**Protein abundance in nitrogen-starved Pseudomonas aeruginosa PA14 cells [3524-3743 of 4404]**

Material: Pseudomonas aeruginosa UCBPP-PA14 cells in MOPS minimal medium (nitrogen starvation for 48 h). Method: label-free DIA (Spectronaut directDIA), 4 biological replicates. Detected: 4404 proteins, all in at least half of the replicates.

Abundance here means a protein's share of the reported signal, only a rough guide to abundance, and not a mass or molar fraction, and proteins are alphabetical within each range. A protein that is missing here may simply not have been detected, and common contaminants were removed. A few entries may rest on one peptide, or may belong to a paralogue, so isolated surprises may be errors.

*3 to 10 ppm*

| Gene | Name |
| --- | --- |
| arnB | UDP-4-amino-4-deoxy-L-arabinose--oxoglutarate aminotransferase |
| catC | Muconolactone Delta-isomerase |
| cobK | Precorrin-6x reductase |
| crfX | CrfX protein |
| ku | Non-homologous end joining protein Ku |
| mdcA | Malonate decarboxylase alpha subunit |
| mdcE | Malonate decarboxylase gamma subunit |
| moaB1 | Molybdenum cofactor biosynthesis protein B |
| PA14_00410 | Putative dioxygenase |
| PA14_01690 | Putative permease of ABC transporter |
| PA14_01750 | Putative hydrolase |
| PA14_03040 | Putative MFS transporter |
| PA14_04840 | Putative hydrolase |
| PA14_06230 | Putative cytosine/uracil/thiamine/allantoin permeases |
| PA14_14290 | GST N-terminal domain-containing protein |
| PA14_14310 | Putative transcriptional regulator |
| PA14_16310 | Putative MFS permease |
| PA14_26390 | Putative iron transport system substrate-binding protein |
| PA14_28000 | Lipoprotein |
| PA14_31640 | Putative ring-cleaving dioxygenase |
| PA14_32970 | Probable transcriptional regulator |
| PA14_33570 | Periplasmic protein |
| PA14_35950 | Putative Dehydrogenase |
| PA14_40020 | FA_desaturase domain-containing protein |
| PA14_42870 | Putative enzyme |
| PA14_44920 | Tle cognate immunity protein 4 C-terminal domain-containing protein |
| PA14_45460 | Putative transcriptional regulator |
| PA14_47970 | Putative proline racemase protein |
| PA14_53700 | Probable ring-cleaving dioxygenase |
| PA14_53920 | Probable transcriptional regulator |
| PA14_56620 | Putative transcriptional regulator |
| PA14_71160 | Putative glycine betaine/L-proline ABC transporter, periplasmic substrate-binding protein |
| PA14_71430 | Uncharacterized protein |
| paaH | Putative 3-hydroxyacyl-CoA dehydrogenase |
| yaeJ | RF_PROK_I domain-containing protein |
| yhiN | Putative periplasmic protein |

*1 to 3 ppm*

| Gene name | Name |
| --- | --- |
| acoA | Putative acetoin dehydrogenase E1 component |
| algE | Alginate production outer membrane protein AlgE |
| aprE | Membrane fusion protein (MFP) family protein |
| arnD | Probable 4-deoxy-4-formamido-L-arabinose-phosphoundecaprenol deformylase ArnD |
| cas1 | CRISPR-associated endonuclease Cas1 |
| cepA | Probable cation efflux family protein |
| cobI | Precorrin-2 C(20)-methyltransferase |
| cyoA | Ubiquinol oxidase subunit 2 |
| czrR | Putative DNA-binding heavy metal response regulator |
| djlA | Putative DnaJ-like protein DjlA |
| dnaQ | DNA polymerase III subunit epsilon |
| dsbC | Thiol:disulfide interchange protein |
| exsB | Exoenzyme S synthesis protein B |
| fptB | Uncharacterized protein |
| glpE | Thiosulfate sulfurtransferase GlpE |
| gph | Phosphoglycolate phosphatase |
| grp | Putative glutamate uptake regulatory protein |
| hpcG | 2-oxo-hept-3-ene-1,7-dioate hydratase |
| lldA | L-lactate dehydrogenase |
| mccB | Putative biotin-dependent carboxylase |
| migA | Probable glycosyl transferase |
| mltA | Membrane-bound lytic murein transglycosylase A |
| nasA | Assimilatory nitrate reductase |
| nemO | Heme oxygenase |
| orfJ | Putative glycosyl transferase |
| oruR | Transcriptional regulator OruR |
| PA14_00900 | Type VI secretion system-associated protein TagF |
| PA14_01070 | Type VI secretion system baseplate subunit TssF |
| PA14_01160 | Phage_base_V domain-containing protein |
| PA14_01540 | Lipoprotein |
| PA14_02700 | Putative aminotransferase, class III |
| PA14_03150 | Putative membrane protein |
| PA14_03250 | DUF3375 domain-containing protein |
| PA14_04070 | DUF523 domain-containing protein |
| PA14_04350 | Putative integral membrane protein |
| PA14_04420 | Putative sensory box protein |
| PA14_04830 | Putative acetyltransferase |
| PA14_08470 | Protoporphyrinogen IX oxidase |
| PA14_09920 | Putative translation initiation inhibitor |
| PA14_09960 | Putative transcriptional regulator |
| PA14_10070 | Putative zinc-dependent oxidoreductase |
| PA14_10210 | Putative oxidoreductase |
| PA14_10380 | Uncharacterized protein |
| PA14_10950 | 4HBT domain-containing protein |
| PA14_11150 | Putative transcriptional regulator |
| PA14_11170 | Class I SAM-dependent methyltransferase |
| PA14_12360 | DUF1820 family protein |
| PA14_12620 | Uncharacterized protein |
| PA14_14200 | Putative membrane protein |
| PA14_14480 | Putative transcriptional regulator |
| PA14_15140 | Isochorismatase domain-containing protein |
| PA14_15620 | Possible dehydrogenase |
| PA14_16720 | Uncharacterized protein |
| PA14_16780 | Putative cytochrome P450 |
| PA14_18070 | Putative periplasmic metal-binding protein |
| PA14_18820 | HOASN domain-containing protein |
| PA14_19270 | Putative MFS transporter |
| PA14_19750 | Cupin_3 domain-containing protein |
| PA14_20110 | Putative ABC-type multidrug transport system, permease component |
| PA14_20520 | Teneurin-like YD-shell domain-containing protein |
| PA14_20680 | Putative MFS transporter |
| PA14_21140 | Probable ABC transporter permease component |
| PA14_21150 | Probable ABC transporter permease component |
| PA14_21480 | DUF3304 domain-containing protein |
| PA14_22880 | Putative Fe-S protein |
| PA14_24590 | Uncharacterized protein |
| PA14_25410 | Phosphodiesterase |
| PA14_26060 | Uncharacterized protein |
| PA14_26150 | Putative transcriptional regulator |
| PA14_26770 | Putative protease |
| PA14_26920 | DUF58 domain-containing protein |
| PA14_27390 | Putative dioxygenase |
| PA14_28070 | GAF domain-containing protein |
| PA14_28260 | Uncharacterized protein |
| PA14_28290 | Putative pyrophosphatase |
| PA14_28390 | Uncharacterized protein |
| PA14_28990 | Uncharacterized protein |
| PA14_30470 | Putative periplasmic aliphatic sulfonate-binding protein |
| PA14_30540 | Putative periplasmic aliphatic sulfonate-binding protein |
| PA14_30590 | Putative outer membrane receptor protein |
| PA14_31300 | Secreted protein |
| PA14_31430 | SrfA protein |
| PA14_31460 | Protein MgtC |
| PA14_32190 | Putative transcriptional regulator |
| PA14_32340 | Putative deaminase |
| PA14_33110 | PHB domain-containing protein |
| PA14_33770 | Putative ABC export system, membrane fusion protein |
| PA14_33780 | Putative transmembrane sensor |
| PA14_33960 | Phage_base_V domain-containing protein |
| PA14_34140 | ImpA_N domain-containing protein |
| PA14_34230 | Putative ATPase |
| PA14_34730 | Putative transcriptional regulator, XRE family |
| PA14_35140 | Putative transcriptional regulator, AraC family |
| PA14_36260 | Cyclic-guanylate-specific phosphodiesterase |
| PA14_36480 | Uncharacterized protein |
| PA14_37080 | Putative transcriptional regulator |
| PA14_37250 | Putative major facilitator family transporter |
| PA14_37360 | Putative short-chain dehydrogenase |
| PA14_37520 | Uncharacterized protein |
| PA14_37550 | Putative ring-hydroxylating dioxygenase small subunit |
| PA14_38395 | Resistance-Nodulation-Cell Division (RND) multidrug efflux membrane fusion protein |
| PA14_38740 | Histidine kinase |
| PA14_38750 | Putative iron-containing alcohol dehydrogenase |
| PA14_39100 | Putative 5-carboxymethyl-2-hydroxymuconate isomerase |
| PA14_39860 | Putative dienelactone hydrolase |
| PA14_40820 | Putative hydrolase |
| PA14_41270 | Histidine kinase |
| PA14_43200 | Putative sulfate transporter |
| PA14_43660 | Putative ABC transporter substrate-binding protein |
| PA14_43870 | Biotin protein ligase C-terminal domain-containing protein |
| PA14_44390 | Putative cytochrome c oxidase subunit |
| PA14_44480 | Uncharacterized protein |
| PA14_46020 | tRNA-uridine aminocarboxypropyltransferase |
| PA14_46430 | Uncharacterized protein |
| PA14_46710 | Putative transcriptional regulator |
| PA14_46820 | DUF899 domain-containing protein |
| PA14_47370 | Signal peptidase I |
| PA14_47890 | HTH cro/C1-type domain-containing protein |
| PA14_48800 | Putative lipoprotein |
| PA14_48890 | Replication initiation factor |
| PA14_49360 | Probable glucosyl transferase |
| PA14_50040 | Probable transcriptional regulator |
| PA14_50770 | Probable transporter |
| PA14_50860 | Collagen-like protein |
| PA14_53860 | VOC domain-containing protein |
| PA14_54240 | Uncharacterized protein |
| PA14_55110 | DUF2845 domain-containing protein |
| PA14_55150 | Probable transcriptional regulator |
| PA14_55240 | HTH araC/xylS-type domain-containing protein |
| PA14_56100 | Putative membrane protein |
| PA14_56360 | RHH_4 domain-containing protein |
| PA14_57140 | Putative two-component response regulator |
| PA14_58240 | DUF2300 domain-containing protein |
| PA14_58810 | Cobalt transport protein CbiM |
| PA14_60530 | UPF0114 protein PA14_60530 |
| PA14_60780 | Putative ABC transporter |
| PA14_61320 | Abasic site processing protein |
| PA14_61980 | Chromosome partitioning protein |
| PA14_63470 | Putative methyltransferase |
| PA14_63860 | 4HBT domain-containing protein |
| PA14_63890 | Putative short-chain dehydrogenase |
| PA14_65030 | Putative metalloendopeptidase-related membrane protein |
| PA14_65920 | Putative extracellular solute-binding protein |
| PA14_66100 | Putative membrane protein |
| PA14_67020 | Uncharacterized protein |
| PA14_67620 | Secreted protein |
| PA14_68510 | Putative acyl-CoA dehydrogenase |
| PA14_69100 | Flagellar protein FliL |
| PA14_69250 | Putative membrane-associated protein |
| PA14_69320 | Putative integral membrane transport protein |
| PA14_69620 | Uncharacterized protein |
| PA14_70290 | Putative transcriptional regulator |
| PA14_70310 | Putative amino acid aldolase |
| PA14_70920 | Putative major facilitator family transporter |
| PA14_71180 | Acetylornithine deacetylase |
| PA14_71250 | V4R domain-containing protein |
| PA14_71690 | Putative acetyltransferase, GNAT family |
| PA14_71700 | Putative acetyltransferase, GNAT family |
| PA14_73150 | Putative phosphatase |
| pcaK | Putative MFS transporter |
| pchD | Pyochelin synthase PchD |
| pelA | Glyco_hydro_114 domain-containing protein |
| pelB | Uncharacterized protein |
| perM | Uncharacterized protein |
| phnW | 2-aminoethylphosphonate--pyruvate transaminase |
| pobA | p-hydroxybenzoate hydroxylase |
| pobR | Putative transcriptional regulator |
| pqqC | Pyrroloquinoline-quinone synthase |
| pqsL | Putative FAD-dependent monooxygenase |
| prmC | Release factor glutamine methyltransferase |
| pslF | Possible glycosyl transferase |
| pslN | Putative DNA topoisomerase |
| ptpA | Protein-tyrosine-phosphatase |
| pvdH | L-2,4-diaminobutyrate:2-ketoglutarate 4-aminotransferase, PvdH |
| rnfE | Ion-translocating oxidoreductase complex subunit E |
| rnfH | Protein RnfH |
| rpmI | Large ribosomal subunit protein bL35 |
| soxG | Sarcosine oxidase gamma subunit |
| srpM | Putative sulfonate ABC transporter, permease protein |
| wzm | Transport permease protein |
| xcpU | General secretion pathway protein H |
| yadH | Transport permease protein |
| yegD | Putative heat shock protein |
| yqhC | Putative transcriptional regulator |